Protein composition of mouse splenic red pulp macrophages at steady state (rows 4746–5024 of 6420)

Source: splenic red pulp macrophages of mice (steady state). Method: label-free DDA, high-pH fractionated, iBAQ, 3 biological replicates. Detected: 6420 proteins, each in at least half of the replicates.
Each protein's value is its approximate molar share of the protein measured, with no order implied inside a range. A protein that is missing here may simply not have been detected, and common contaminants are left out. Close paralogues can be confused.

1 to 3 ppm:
gene	protein name
Acbd6	Acyl-CoA-binding domain-containing protein 6
Actr5	Actin-related protein 5
Adam22	Disintegrin and metalloproteinase domain-containing protein 22
Adam9	Disintegrin and metalloproteinase domain-containing protein 9
Adar	Double-stranded RNA-specific adenosine deaminase
Agap3	Arf-GAP with GTPase, ANK repeat and PH domain-containing protein 3
Aifm2	Ferroptosis suppressor protein 1
Akap12	A-kinase anchor protein 12
Akap13	A-kinase anchor protein 13
Akt1s1	Proline-rich AKT1 substrate 1
Als2	Alsin
Ap4m1	AP-4 complex subunit mu-1
Ap5b1	AP-5 complex subunit beta-1
Arfgap2	ADP-ribosylation factor GTPase-activating protein 2
Arfip2	Arfaptin-2
Arhgap39	Rho GTPase-activating protein 39
Arhgef12	Rho guanine nucleotide exchange factor 12
Arl15	ADP-ribosylation factor-like protein 15
Atf7ip	Activating transcription factor 7-interacting protein 1
Atp1b1	Sodium/potassium-transporting ATPase subunit beta-1
Atp7a	Copper-transporting ATPase 1
Bmi1	Polycomb complex protein BMI-1
Bptf	Bromodomain PHD finger transcription factor
Brd1	Bromodomain-containing protein 1
Brd8	Bromodomain-containing protein 8
Btla	B- and T-lymphocyte attenuator
Btnl10	Butyrophilin-like protein 10
C2cd2	C2 domain-containing protein 2
C2cd5	C2 domain-containing protein 5
Cactin	Splicing factor Cactin
Card11	Caspase recruitment domain-containing protein 11
Casp7	Caspase-7
Ccdc186	Coiled-coil domain-containing protein 186
Cdc26	Anaphase-promoting complex subunit CDC26
Cdc34	Ubiquitin-conjugating enzyme E2 R1
Ceacam1/Ceacam2	Cell adhesion molecule CEACAM1
Cenpc	Centromere protein C
Cfap36	Cilia- and flagella-associated protein 36
Clasp1	CLIP-associating protein 1
Clip2	CAP-Gly domain-containing linker protein 2
Clp1	Polyribonucleotide 5'-hydroxyl-kinase Clp1
Cnot6l	CCR4-NOT transcription complex subunit 6-like
Cnot7	CCR4-NOT transcription complex subunit 7
Cog6	Conserved oligomeric Golgi complex subunit 6
Col2a1	Collagen alpha-1(II) chain
Cul4a	Cullin-4A
Cyp4b1	Cytochrome P450 4B1
Daam1	Disheveled-associated activator of morphogenesis 1
Daxx	Death domain-associated protein 6
Dcaf11	DDB1- and CUL4-associated factor 11
Ddx24	ATP-dependent RNA helicase DDX24
Ddx31	ATP-dependent DNA helicase DDX31
Deptor	DEP domain-containing mTOR-interacting protein
Dgkz	Diacylglycerol kinase zeta
Dhx35	Probable ATP-dependent RNA helicase DHX35
Dhx36	ATP-dependent DNA/RNA helicase DHX36
Ears2	Nondiscriminating glutamyl-tRNA synthetase EARS2, mitochondrial
Edem3	ER degradation-enhancing alpha-mannosidase-like protein 3
Ednrb	Endothelin receptor type B
Eif2b1	Translation initiation factor eIF2B subunit alpha
Eif2b3	Translation initiation factor eIF2B subunit gamma
Eif4e2	Eukaryotic translation initiation factor 4E type 2
Elp3	Elongator complex protein 3
Ep300	Histone acetyltransferase p300
Ep400	E1A-binding protein p400
Epb42	Protein 4.2
Epc1	Enhancer of polycomb homolog 1
Ercc3	General transcription and DNA repair factor IIH helicase/translocase subunit XPB
Eya3	Protein phosphatase EYA3
F8a1	40-kDa huntingtin-associated protein
Fam114a1	Protein Noxp20
Fam91a1	Protein FAM91A1
Fam98a	Protein FAM98A
Fbxw11	F-box/WD repeat-containing protein 11
Fem1c	Protein fem-1 homolog C
Fer	Tyrosine-protein kinase Fer
Fibp	Acidic fibroblast growth factor intracellular-binding protein
Flvcr1	Choline/ethanolamine transporter FLVCR1
Fnbp4	Formin-binding protein 4
Fra10ac1	Protein FRA10AC1 homolog
Fto	Alpha-ketoglutarate-dependent dioxygenase FTO
Fuom	Fucose mutarotase
Gga2	ADP-ribosylation factor-binding protein GGA2
Ggta1	N-acetyllactosaminide alpha-1,3-galactosyltransferase
Ghdc	GH3 domain-containing protein
Gne	Bifunctional UDP-N-acetylglucosamine 2-epimerase/N-acetylmannosamine kinase
Gpat4	Glycerol-3-phosphate acyltransferase 4
Gpr180	Integral membrane protein GPR180
Gpx3/Gpx5	Glutathione peroxidase 3
Gramd1b	Protein Aster-B
Gsap	Gamma-secretase-activating protein
Gsdma	Gasdermin-A
Gsdme	Gasdermin-E
Gtf2h3	General transcription factor IIH subunit 3
Gtf2h4	General transcription factor IIH subunit 4
Gtf3c4	General transcription factor 3C polypeptide 4
H2-Q10	H-2 class I histocompatibility antigen, Q10 alpha chain
Haao	3-hydroxyanthranilate 3,4-dioxygenase
Hectd1	E3 ubiquitin-protein ligase HECTD1
Helb	DNA helicase B
Hnmt	Histamine N-methyltransferase
Ing5	Inhibitor of growth protein 5
Ints1	Integrator complex subunit 1
Ints4	Integrator complex subunit 4
Ints9	Integrator complex subunit 9
Itfg1	T-cell immunomodulatory protein
Itga2	Integrin alpha-2
Itga5	Integrin alpha-5
Itprid2	Protein ITPRID2
Jade2	E3 ubiquitin-protein ligase Jade-2
Kank2	KN motif and ankyrin repeat domain-containing protein 2
Kansl2	KAT8 regulatory NSL complex subunit 2
Kat5	Histone acetyltransferase KAT5
Kbtbd11	Kelch repeat and BTB domain-containing protein 11
Kcmf1	E3 ubiquitin-protein ligase KCMF1
Kct2	Keratinocyte-associated transmembrane protein 2
Kdm2a	Lysine-specific demethylase 2A
Kif3a	Kinesin-like protein KIF3A
Kyat1	Kynurenine--oxoglutarate transaminase 1
Larp4	La-related protein 4
Lemd3	Inner nuclear membrane protein Man1
Lig1	DNA ligase 1
Lonp2	Lon protease homolog 2, peroxisomal
Lrrc20	Leucine-rich repeat-containing protein 20
Lss	Lanosterol synthase
Ly6g6f	Ly6g6f protein
Man1a2	Mannosyl-oligosaccharide 1,2-alpha-mannosidase IB
Map3k20	Mitogen-activated protein kinase kinase kinase 20
Mau2	MAU2 chromatid cohesion factor homolog
Mblac1	Metallo-beta-lactamase domain-containing protein 1
Mdc1	Mediator of DNA damage checkpoint protein 1
Mea1	Male-enhanced antigen 1
Med15	Mediator of RNA polymerase II transcription subunit 15
Med4	Mediator of RNA polymerase II transcription subunit 4
Mgll	Monoglyceride lipase
Morf4l2	Mortality factor 4-like protein 2
Mov10	Putative helicase MOV-10
Mrgbp	MRG/MORF4L-binding protein
Msrb2	Methionine-R-sulfoxide reductase B2, mitochondrial
Mtrf1l	Peptide chain release factor 1-like, mitochondrial
Mycbp2	E3 ubiquitin-protein ligase MYCBP2
Myh11	Myosin-11
Myo6	Unconventional myosin-VI
Naa20	N-alpha-acetyltransferase 20
Naa25	N-alpha-acetyltransferase 25, NatB auxiliary subunit
Nbn	Nibrin
Ncapg	Non-SMC condensin I complex, subunit G
Nedd4l	E3 ubiquitin-protein ligase NEDD4-like
Nelfe	Negative elongation factor E
Nfatc2ip	NFATC2-interacting protein
Nfia	Nuclear factor 1 A-type
Nherf2	Na(+)/H(+) exchange regulatory cofactor NHE-RF2
Nol6	Nucleolar protein 6
Nrros	Transforming growth factor beta activator LRRC33
Numbl	Numb-like protein
Odf2	Outer dense fiber protein 2
Oit3	Oncoprotein-induced transcript 3 protein
Olfm4	Olfactomedin-4
Oxnad1	Oxidoreductase NAD-binding domain-containing protein 1
Pagr1a	PAXIP1-associated glutamate-rich protein 1A
Pan3	PAN2-PAN3 deadenylation complex subunit Pan3
Pank2	Pantothenate kinase 2, mitochondrial
Pcm1	Pericentriolar material 1 protein
Pdcl	Phosducin-like protein
Pdk2	[Pyruvate dehydrogenase (acetyl-transferring)] kinase isozyme 2, mitochondrial
Pfkfb3	6-phosphofructo-2-kinase/fructose-2, 6-biphosphatase 3 splice variant 1
Pik3r2	Phosphatidylinositol 3-kinase regulatory subunit beta
Pikfyve	1-phosphatidylinositol 3-phosphate 5-kinase
Pkp1	Plakophilin-1
Plekhm2	Pleckstrin homology domain-containing family M member 2
Pnkd	Probable thioesterase PNKD
Polg2	DNA polymerase subunit gamma-2
Pom121	Nuclear envelope pore membrane protein POM 121
Pot1b	Protection of telomeres protein 1
Ppcdc	Phosphopantothenoylcysteine decarboxylase
Prkd2	Serine/threonine-protein kinase D2
Prnp	Major prion protein
Psmg2	Proteasome assembly chaperone 2
Ptpre	Receptor-type tyrosine-protein phosphatase epsilon
Pusl1	tRNA pseudouridine synthase-like 1
Pxk	PX domain-containing protein kinase-like protein
Qrich1	Transcriptional regulator QRICH1
Qtrt2	Queuine tRNA-ribosyltransferase accessory subunit 2
Rab34	Ras-related protein Rab-34
Rab6b	Ras-related protein Rab-6B
Rbbp6	E3 ubiquitin-protein ligase RBBP6
Rbm5	RNA-binding protein 5
Rchy1	RING finger and CHY zinc finger domain-containing protein 1
Relb	Transcription factor RelB
Retreg3	Reticulophagy regulator 3
Rgl3	Ral guanine nucleotide dissociation stimulator-like 3
Rgn	Regucalcin
Rint1	RAD50-interacting protein 1
Rnf115	E3 ubiquitin-protein ligase RNF115
Rnf149	E3 ubiquitin-protein ligase RNF149
Rogdi	Protein rogdi homolog
Rpap3	RNA polymerase II-associated protein 3
Rpp25l	Ribonuclease P protein subunit p25-like protein
Rprd2	Regulation of nuclear pre-mRNA domain-containing protein 2
Rps6kb2	Ribosomal protein S6 kinase beta-2
Sap30bp	SAP30-binding protein
Sco1	Protein SCO1 homolog, mitochondrial
Scrib	Protein scribble homolog
Sec24d	SEC24 homolog D, COPII coat complex component
Senp1	Sentrin-specific protease 1
Setd1a	Histone-lysine N-methyltransferase SETD1A
Setd7	Histone-lysine N-methyltransferase SETD7
Sft2d3	Vesicle transport protein SFT2C
Shoc2	Leucine-rich repeat protein SHOC-2
Slamf6	SLAM family member 6
Slc1a5	Neutral amino acid transporter B(0)
Slc25a30	Kidney mitochondrial carrier protein 1
Slc25a32	Solute carrier family 25 member 32
Smarcc1	SWI/SNF complex subunit SMARCC1
Smim7	Small integral membrane protein 7
Snap47	Synaptosomal-associated protein 47
Snupn	Snurportin-1
Sp140	Sp140 nuclear body protein
Spg11	Spatacsin
Srcap	Snf2-related CREBBP activator protein
Srgap3	SLIT-ROBO Rho GTPase-activating protein 3
Srr	Serine racemase
Ssna1	Microtubule nucleation factor SSNA1
Stab2	Stabilin-2
Stim2	Stromal interaction molecule 2
Stx2	Syntaxin-2
Stxbp1	Syntaxin-binding protein 1
Sult1a1	Sulfotransferase
Supt7l	STAGA complex 65 subunit gamma
Taf15	TAF15 RNA polymerase II, TATA box binding protein (TBP)-associated factor
Taf5	Transcription initiation factor TFIID subunit 5
Taf5l	TAF5-like RNA polymerase II p300/CBP-associated factor-associated factor 65 kDa subunit 5L
Tank	TRAF family member-associated NF-kappa-B activator
Taok1	Serine/threonine-protein kinase TAO1
Tasor	Protein TASOR
Tatdn1	Deoxyribonuclease TATDN1
Tbc1d10b	TBC1 domain family member 10B
Tbc1d4	TBC1 domain family member 4
Tbce	Tubulin-specific chaperone E
Tbrg1	Transforming growth factor beta regulator 1
Tgoln1/Tgoln2	Trans-Golgi network integral membrane protein 1
Thap12	52 kDa repressor of the inhibitor of the protein kinase
Thg1l	Probable tRNA(His) guanylyltransferase
Tle4/Tle1	Transducin-like enhancer protein 4
Tmem201	Transmembrane protein 201
Tmem35b	Transmembrane protein 35B
Tmem38b	Trimeric intracellular cation channel type B
Tmf1	TATA element modulatory factor
Tprkb	EKC/KEOPS complex subunit Tprkb
Trim3	Tripartite motif-containing protein 3
Trmt1	tRNA (guanine(26)-N(2))-dimethyltransferase
Trmt61a	tRNA (adenine(58)-N(1))-methyltransferase catalytic subunit TRMT61A
Trmu	Mitochondrial tRNA-specific 2-thiouridylase 1
Trrap	Transformation/transcription domain-associated protein
Tssc4	U5 small nuclear ribonucleoprotein TSSC4
Tst	Thiosulfate sulfurtransferase
Tubgcp6	Gamma-tubulin complex component 6
Txndc15	Thioredoxin domain-containing protein 15
Ube2f	NEDD8-conjugating enzyme UBE2F
Ube2o	(E3-independent) E2 ubiquitin-conjugating enzyme UBE2O
Ube3c	Ubiquitin-protein ligase E3C
Uqcc1	Ubiquinol-cytochrome c reductase complex assembly factor 1
Utp14a	U3 small nucleolar RNA-associated protein 14 homolog A
Utp18	U3 small nucleolar RNA-associated protein 18 homolog
Vnn3	Vascular non-inflammatory molecule 3
Wac	WW domain-containing adapter protein with coiled-coil
Wdr33	pre-mRNA 3' end processing protein WDR33
Wdr4	tRNA (guanine-N(7)-)-methyltransferase non-catalytic subunit WDR4
Wdr55	WD repeat-containing protein 55
Wwp1	NEDD4-like E3 ubiquitin-protein ligase WWP1
Xpot	Exportin-T
Yrdc	Threonylcarbamoyl-AMP synthase
Zc3h13	Zinc finger CCCH domain-containing protein 13
Zdhhc6	Palmitoyltransferase ZDHHC6
Zmiz1	Zinc finger MIZ domain-containing protein 1
Znf143	Zinc finger protein 143
Znf148	Zinc finger protein 148
Znf281	Zinc finger protein 281
Znf592	Zinc finger protein 592